== Proteome of FOXRED1 knockout versus wild-type human HEK293T cells ==

FOXRED1 is a flavoprotein assembly factor for mitochondrial complex I, and mutations in it cause complex I deficiency in patients. HEK293T cells lacking FOXRED1 were made by CRISPR-Cas9 and compared with the parental line.

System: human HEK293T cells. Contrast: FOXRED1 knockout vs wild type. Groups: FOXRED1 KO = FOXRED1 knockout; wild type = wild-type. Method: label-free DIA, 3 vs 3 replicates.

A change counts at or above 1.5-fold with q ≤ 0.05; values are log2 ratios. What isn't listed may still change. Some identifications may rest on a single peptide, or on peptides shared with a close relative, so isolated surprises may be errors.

Of 6189 proteins compared, 23 were higher and 58 lower in “FOXRED1 KO” than in “wild type”.

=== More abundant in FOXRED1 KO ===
- ANXA1 Annexin A1 — +1.4, 3/3 agree
- ACSL6 Long-chain-fatty-acid--CoA ligase 6 — +1.3, 3/3 agree
- PCK2 Phosphoenolpyruvate carboxykinase [GTP], mitochondrial — +1.2, 3/3 agree
- DMAC1 Distal membrane-arm assembly complex protein 1 — +1.1, 3/3 agree
- SMARCA2 SWI/SNF-related matrix-associated actin-dependent regulator of chromatin subfamily A member 2 — +1.1, 3/3 agree
- ARHGAP21 Rho GTPase-activating protein 21 — +1.1, 3/3 agree
- TMEM177 Transmembrane protein 177 — +1.1, 3/3 agree
- SELENOH Selenoprotein H — +1.0, 3/3 agree
- KDM5B Lysine-specific demethylase 5B — +1.0, 2/2 agree
- NAT1 Arylamine N-acetyltransferase 1 — +0.9, 2/2 agree
- SMDT1 Essential MCU regulator, mitochondrial — +0.8, 2/2 agree
- PUS3 tRNA pseudouridine(38/39) synthase — +0.8, 3/3 agree
- SCARF2 Scavenger receptor class F member 2 — +0.7, 3/3 agree
- SLC1A4 Neutral amino acid transporter A — +0.7, 2/2 agree
- STK25 Serine/threonine-protein kinase 25 — +0.7, 2/2 agree
- CHCHD2 Coiled-coil-helix-coiled-coil-helix domain-containing protein 2 — +0.7, 3/3 agree
- CDC42EP1 Cdc42 effector protein 1 — +0.7, 3/3 agree
- SDSL Serine dehydratase-like — +0.7, 3/3 agree
- ZFYVE1 Zinc finger FYVE domain-containing protein 1 — +0.7, 2/2 agree
- SELENOF Selenoprotein F — +0.7, 3/3 agree
- ACSF2 Medium-chain acyl-CoA ligase ACSF2, mitochondrial — +0.6, 3/3 agree
- ABAT 4-aminobutyrate aminotransferase, mitochondrial — +0.6, 3/3 agree
- RNF146 E3 ubiquitin-protein ligase RNF146 — +0.6, 2/2 agree

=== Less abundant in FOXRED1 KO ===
- ATP13A2 Polyamine-transporting ATPase 13A2 — -3.1, 2/2 agree
- CMC2 COX assembly mitochondrial protein 2 homolog — -2.5, 2/2 agree
- FOXRED1 FAD-dependent oxidoreductase domain-containing protein 1 — -2.4, 2/2 agree
- NDUFA7 NADH dehydrogenase [ubiquinone] 1 alpha subcomplex subunit 7 — -2.2, 3/3 agree
- NDUFS4 NADH dehydrogenase [ubiquinone] iron-sulfur protein 4, mitochondrial — -1.9, 3/3 agree
- POLR3H DNA-directed RNA polymerase III subunit RPC8 — -1.7, 3/3 agree
- AMOTL1 Angiomotin-like protein 1 — -1.7, 3/3 agree
- OFD1 Centriole and centriolar satellite protein OFD1 — -1.6, 3/3 agree
- EMC9 ER membrane protein complex subunit 9 — -1.6, 2/2 agree
- CCDC15 Coiled-coil domain-containing protein 15 — -1.5, 3/3 agree
- NDUFAB1 Acyl carrier protein, mitochondrial — -1.4, 3/3 agree
- THEM4 Acyl-coenzyme A thioesterase THEM4 — -1.4, 2/2 agree
- MEA1 Male-enhanced antigen 1 — -1.3, 3/3 agree
- CMTR2 Cap-specific mRNA (nucleoside-2'-O-)-methyltransferase 2 — -1.3, 3/3 agree
- EIF4EBP2 Eukaryotic translation initiation factor 4E-binding protein 2 — -1.3, 3/3 agree
- UNC93B1 Protein unc-93 homolog B1 — -1.3, 3/3 agree
- NSRP1 Nuclear speckle splicing regulatory protein 1 — -1.3, 2/2 agree
- VAMP4 Vesicle-associated membrane protein 4 — -1.2, 3/3 agree
- NDUFS6 NADH dehydrogenase [ubiquinone] iron-sulfur protein 6, mitochondrial — -1.2, 3/3 agree
- NDUFB4 NADH dehydrogenase [ubiquinone] 1 beta subcomplex subunit 4 — -1.2, 3/3 agree
- NDUFB8 NADH dehydrogenase [ubiquinone] 1 beta subcomplex subunit 8, mitochondrial — -1.2, 3/3 agree
- MRPS18C Small ribosomal subunit protein bS18m — -1.2, 3/3 agree
- AGRN Agrin — -1.2, 3/3 agree
- SHROOM1 Protein Shroom1 — -1.2, 2/2 agree
- POLE4 DNA polymerase epsilon subunit 4 — -1.1, 3/3 agree
- ZDHHC20 Palmitoyltransferase ZDHHC20 — -1.1, 3/3 agree
- SLC2A10 Solute carrier family 2, facilitated glucose transporter member 10 — -1.1, 3/3 agree
- TYW3 tRNA wybutosine-synthesizing protein 3 homolog — -1.0, 3/3 agree
- DOP1A Protein DOP1A — -1.0, 3/3 agree
- NAA16 N-alpha-acetyltransferase 16, NatA auxiliary subunit — -1.0, 3/3 agree
- NDUFS1 NADH-ubiquinone oxidoreductase 75 kDa subunit, mitochondrial — -1.0, 3/3 agree
- ING5 Inhibitor of growth protein 5 — -1.0, 2/2 agree
- NDUFA9 NADH dehydrogenase [ubiquinone] 1 alpha subcomplex subunit 9, mitochondrial — -1.0, 3/3 agree
- FAM234B Protein FAM234B — -1.0, 3/3 agree
- MYH8 Myosin-8 — -0.9, 2/2 agree
- NDUFA12 NADH dehydrogenase [ubiquinone] 1 alpha subcomplex subunit 12 — -0.9, 3/3 agree
- NDUFV2 NADH dehydrogenase [ubiquinone] flavoprotein 2, mitochondrial — -0.9, 3/3 agree
- NDUFV1 NADH dehydrogenase [ubiquinone] flavoprotein 1, mitochondrial — -0.9, 3/3 agree
- SETX Probable helicase senataxin — -0.9, 3/3 agree
- FPGS Folylpolyglutamate synthase, mitochondrial — -0.9, 3/3 agree
- SLC35A1 CMP-sialic acid transporter — -0.8, 3/3 agree
- KDM8 Bifunctional peptidase and arginyl-hydroxylase JMJD5 — -0.8, 3/3 agree
- KXD1 KxDL motif-containing protein 1 — -0.8, 2/2 agree
- TAF9B Transcription initiation factor TFIID subunit 9B — -0.8, 3/3 agree
- RHOB Rho-related GTP-binding protein RhoB — -0.8, 2/2 agree
- SLC7A6OS Probable RNA polymerase II nuclear localization protein SLC7A6OS — -0.8, 3/3 agree
- NCR3LG1 Natural cytotoxicity triggering receptor 3 ligand 1 — -0.8, 3/3 agree
- CEP128 Centrosomal protein of 128 kDa — -0.8, 2/2 agree
- VPS37C Vacuolar protein sorting-associated protein 37C — -0.8, 3/3 agree
- NDUFB9 NADH dehydrogenase [ubiquinone] 1 beta subcomplex subunit 9 — -0.7, 3/3 agree
- METAP2 Methionine aminopeptidase 2 — -0.7, 3/3 agree
- NDUFA11 NADH dehydrogenase [ubiquinone] 1 alpha subcomplex subunit 11 — -0.7, 3/3 agree
- ACVR2B Activin receptor type-2B — -0.7, 3/3 agree
- SLC5A3 Sodium/myo-inositol cotransporter — -0.7, 3/3 agree
- SLC39A10 Zinc transporter ZIP10 — -0.6, 3/3 agree
- DCAF6 DDB1- and CUL4-associated factor 6 — -0.6, 2/2 agree
- TIAM1 Rho guanine nucleotide exchange factor TIAM1 — -0.6, 3/3 agree
- NCOA2 Nuclear receptor coactivator 2 — -0.6, 3/3 agree

Several complex I subunits are lower, including NDUFA7, NDUFS4, NDUFS6, NDUFB4 and NDUFB8, as is the mitochondrial acyl carrier protein NDUFAB1, which also binds complex I. Stress-responsive enzymes such as PCK2 rise. Some strong drops with no obvious link to complex I, such as ATP13A2, may reflect the particular clone.